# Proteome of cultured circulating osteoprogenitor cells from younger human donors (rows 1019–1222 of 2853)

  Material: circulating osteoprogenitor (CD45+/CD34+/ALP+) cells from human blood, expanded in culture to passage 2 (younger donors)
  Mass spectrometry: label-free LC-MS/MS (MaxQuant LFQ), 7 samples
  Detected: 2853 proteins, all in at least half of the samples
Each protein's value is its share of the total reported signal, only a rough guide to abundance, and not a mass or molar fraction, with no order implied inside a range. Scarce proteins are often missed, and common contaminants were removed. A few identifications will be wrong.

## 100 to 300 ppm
  ACOT13, Acyl-coenzyme A thioesterase 13
  ADPGK, ADP-dependent glucokinase
  AP2M1, AP-2 complex subunit mu
  APMAP, Adipocyte plasma membrane-associated protein
  ARHGAP17, Rho GTPase-activating protein 17
  ATIC, Bifunctional purine biosynthesis protein ATIC
  BAX, Apoptosis regulator BAX
  BSG, Basigin
  CAMK1, Calcium/calmodulin-dependent protein kinase type 1
  CD59, CD59 glycoprotein
  CELF2, CUGBP Elav-like family member 2
  CLIC2, Chloride intracellular channel protein 2
  CNBP, CCHC-type zinc finger nucleic acid binding protein
  CPM, Carboxypeptidase M
  CUL5, Cullin-5
  DHRS4, Dehydrogenase/reductase SDR family member 4
  DMXL1, DmX-like protein 1
  DNM2, Dynamin-2
  DPY30, Protein dpy-30 homolog
  EHD1, EH domain-containing protein 1
  EIF2S2, Eukaryotic translation initiation factor 2 subunit 2
  EIF3E, Eukaryotic translation initiation factor 3 subunit E
  ETF1, Eukaryotic peptide chain release factor subunit 1
  FKBP15, FK506-binding protein 15
  FTH1, Ferritin heavy chain
  GIT2, ARF GTPase-activating protein GIT2
  LMNB2, Lamin-B2
  MANF, Mesencephalic astrocyte-derived neurotrophic factor
  ME2, NAD-dependent malic enzyme, mitochondrial
  NRAS, GTPase NRas
  PAFAH1B1, Platelet-activating factor acetylhydrolase IB subunit beta
  POFUT1, GDP-fucose protein O-fucosyltransferase 1
  PSMC2, 26S proteasome regulatory subunit 7
  RPL14, Large ribosomal subunit protein eL14
  RPL26L1, Ribosomal protein uL24-like
  RTRAF, RNA transcription, translation and transport factor protein
  SNX27, Sorting nexin-27
  SRP72, Signal recognition particle subunit SRP72
  TMPO, Lamina-associated polypeptide 2, isoform alpha
  TRIM25, E3 ubiquitin/ISG15 ligase TRIM25
  TRIM28, Transcription intermediary factor 1-beta
  TTLL12, Tubulin--tyrosine ligase-like protein 12
  TXNL1, Thioredoxin-like protein 1
  VAC14, Protein VAC14 homolog

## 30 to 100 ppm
  ABHD14B, Putative protein-lysine deacylase ABHD14B
  ACBD3, Golgi resident protein GCP60
  ACE, Angiotensin-converting enzyme
  ACSL4, Long-chain-fatty-acid--CoA ligase 4
  ADAR, Double-stranded RNA-specific adenosine deaminase
  AGPS, Alkyldihydroxyacetonephosphate synthase, peroxisomal
  AIMP1, Aminoacyl tRNA synthase complex-interacting multifunctional protein 1
  AKAP13, A-kinase anchor protein 13
  AKR7A2, Aflatoxin B1 aldehyde reductase member 2
  ALDH16A1, Aldehyde dehydrogenase family 16 member A1
  AP1M1, AP-1 complex subunit mu-1
  AP3M1, AP-3 complex subunit mu-1
  APBB1IP, Amyloid beta A4 precursor protein-binding family B member 1-interacting protein
  APEH, Acylamino-acid-releasing enzyme
  ARF3, ADP-ribosylation factor 3
  ARF6, ADP-ribosylation factor 6
  ARHGAP18, Rho GTPase-activating protein 18
  ARHGEF2, Rho guanine nucleotide exchange factor 2
  ATL3, Atlastin-3
  ATP6V1D, V-type proton ATPase subunit D
  BCAT1, Branched-chain-amino-acid aminotransferase, cytosolic
  BTF3L4, Transcription factor BTF3 homolog 4
  CAPRIN1, Caprin-1
  CARM1, Histone-arginine methyltransferase CARM1
  CD84, SLAM family member 5
  CDV3, Protein CDV3 homolog
  CEP170, Centrosomal protein of 170 kDa
  CHCHD3, MICOS complex subunit MIC19
  CHMP4B, Charged multivesicular body protein 4b
  CHMP5, Charged multivesicular body protein 5
  CPSF6, Cleavage and polyadenylation specificity factor subunit 6
  CRTAP, Cartilage-associated protein
  CSNK2B, Casein kinase II subunit beta
  CTSK, Cathepsin K
  CYB5R3, NADH-cytochrome b5 reductase 3
  CZIB, CXXC motif containing zinc binding protein
  DCTN1, Dynactin subunit 1
  DDAH2, Putative hydrolase DDAH2
  DDX46, Probable ATP-dependent RNA helicase DDX46
  DHX15, ATP-dependent RNA helicase DHX15
  DIAPH1, Protein diaphanous homolog 1
  DNPEP, Aspartyl aminopeptidase
  DRAP1, Dr1-associated corepressor
  DUSP3, Dual specificity protein phosphatase 3
  DYNC1I2, Cytoplasmic dynein 1 intermediate chain 2
  EFHD2, EF-hand domain-containing protein D2
  EIF3H, Eukaryotic translation initiation factor 3 subunit H
  EIF3K, Eukaryotic translation initiation factor 3 subunit K
  EIF3L, Eukaryotic translation initiation factor 3 subunit L
  ERAP1, Endoplasmic reticulum aminopeptidase 1
  ERBIN, Erbin
  FASN, Fatty acid synthase
  FCER1G, High affinity immunoglobulin epsilon receptor subunit gamma
  FLII, Protein flightless-1 homolog
  FLNB, Filamin-B
  FUBP1, Far upstream element-binding protein 1
  GAK, Cyclin-G-associated kinase
  GALK1, Galactokinase
  GART, Trifunctional purine biosynthetic protein adenosine-3
  GCA, Grancalcin
  GCN1, Stalled ribosome sensor GCN1
  GFPT1, Glutamine--fructose-6-phosphate aminotransferase [isomerizing] 1
  GIMAP4, GTPase IMAP family member 4
  GLMP, Glycosylated lysosomal membrane protein
  GLS, Glutaminase kidney isoform, mitochondrial
  GLUL, Glutamine synthetase
  GNA13, Guanine nucleotide-binding protein subunit alpha-13
  GNG10/DNAJC25, Guanine nucleotide-binding protein G(I)/G(S)/G(O) subunit gamma-10
  GORASP2, Golgi reassembly-stacking protein 2
  GSS, Glutathione synthetase
  GTF2I, General transcription factor II-I
  HARS1, Histidine--tRNA ligase, cytoplasmic
  HLA-DQB1, HLA class II histocompatibility antigen, DQ beta 1 chain
  HMGCL, Hydroxymethylglutaryl-CoA lyase, mitochondrial
  HTATIP2, Protein HTATIP2
  IFI16, Gamma-interferon-inducible protein 16
  IMMT, MICOS complex subunit MIC60
  IRF5, Interferon regulatory factor 5
  IST1, IST1 homolog
  KPNA1, Importin subunit alpha-5
  LAMTOR1, Ragulator complex protein LAMTOR1
  LMAN1, Protein ERGIC-53
  LRP1, Prolow-density lipoprotein receptor-related protein 1
  LRRC59, Leucine-rich repeat-containing protein 59
  LUC7L2/FMC1, Putative RNA-binding protein Luc7-like 2
  MAGOHB, Protein mago nashi homolog 2
  MAP4, Microtubule-associated protein 4
  MARS1, Methionine--tRNA ligase, cytoplasmic
  MOB1B, MOB kinase activator 1B
  MSR1, Macrophage scavenger receptor types I and II
  MX1, Interferon-induced GTP-binding protein Mx1
  NAGA, Alpha-N-acetylgalactosaminidase
  NAP1L4, Nucleosome assembly protein 1-like 4
  NAPRT, Nicotinate phosphoribosyltransferase
  NDUFA5, NADH dehydrogenase [ubiquinone] 1 alpha subcomplex subunit 5
  NDUFB10, NADH dehydrogenase [ubiquinone] 1 beta subcomplex subunit 10
  NDUFS2, NADH dehydrogenase [ubiquinone] iron-sulfur protein 2, mitochondrial
  NEDD8, Ubiquitin-like protein NEDD8
  NIPSNAP2, Protein NipSnap homolog 2
  NIT1, Deaminated glutathione amidase
  NIT2, Omega-amidase NIT2
  NMT1, Glycylpeptide N-tetradecanoyltransferase 1
  OGDH, 2-oxoglutarate dehydrogenase complex component E1
  PABPN1/BCL2L2, Polyadenylate-binding protein 2
  PCBD1, Pterin-4-alpha-carbinolamine dehydratase
  PDAP1, 28 kDa heat- and acid-stable phosphoprotein
  PEF1, Peflin
  PGM1, Phosphoglucomutase-1
  PITPNA, Phosphatidylinositol transfer protein alpha isoform
  PLPBP, Pyridoxal phosphate homeostasis protein
  PPA2, Inorganic pyrophosphatase 2, mitochondrial
  PPP1R7, Protein phosphatase 1 regulatory subunit 7
  PRDX2, Peroxiredoxin-2
  PREP, Prolyl endopeptidase
  PRKACB, cAMP-dependent protein kinase catalytic subunit beta
  PRKCB, Protein kinase C beta type
  PSMB6, Proteasome subunit beta type-6
  PSMB7, Proteasome subunit beta type-7
  PSMC1, 26S proteasome regulatory subunit 4
  PSMD6, 26S proteasome non-ATPase regulatory subunit 6
  RAB8A, Ras-related protein Rab-8A
  RARS1, Arginine--tRNA ligase, cytoplasmic
  RCC2, Protein RCC2
  RHBDF2, Inactive rhomboid protein 2
  RO60, RNA-binding protein RO60
  RPL29, Large ribosomal subunit protein eL29
  RPS27, Small ribosomal subunit protein eS27
  RRP9, U3 small nucleolar RNA-interacting protein 2
  SAR1B, Small COPII coat GTPase SAR1B
  SCAMP2, Secretory carrier-associated membrane protein 2
  SCFD1, Sec1 family domain-containing protein 1
  SEC23B, Protein transport protein Sec23B
  SEPTIN11, Septin-11
  SERPINB9, Serpin B9
  SGSH, N-sulphoglucosamine sulphohydrolase
  SH3BP1/BARGIN, SH3 domain-binding protein 1
  SH3GL1, Endophilin-A2
  SH3GLB1, Endophilin-B1
  SHMT2, Serine hydroxymethyltransferase, mitochondrial
  SIRPA/SIRPB1, Tyrosine-protein phosphatase non-receptor type substrate 1
  SNX1, Sorting nexin-1
  SPTAN1, Spectrin alpha chain, non-erythrocytic 1
  STK10, Serine/threonine-protein kinase 10
  STOM, Stomatin
  STRAP, Serine-threonine kinase receptor-associated protein
  STX11, Syntaxin-11
  STX12, Syntaxin-12
  STXBP3, Syntaxin-binding protein 3
  TLR8, Toll-like receptor 8
  TMED5, Transmembrane emp24 domain-containing protein 5
  TNFAIP2, Tumor necrosis factor alpha-induced protein 2
  TOR1AIP1, Torsin-1A-interacting protein 1
  TRIM21, E3 ubiquitin-protein ligase TRIM21
  TXNDC12, Thioredoxin domain-containing protein 12
  TXNDC17, Thioredoxin domain-containing protein 17
  UBE2D1/UBE2D4, Ubiquitin-conjugating enzyme E2 D1
  UBE2M, NEDD8-conjugating enzyme Ubc12
  UFC1, Ubiquitin-fold modifier-conjugating enzyme 1
  VAMP8, Vesicle-associated membrane protein 8
  WAS, Actin nucleation-promoting factor WAS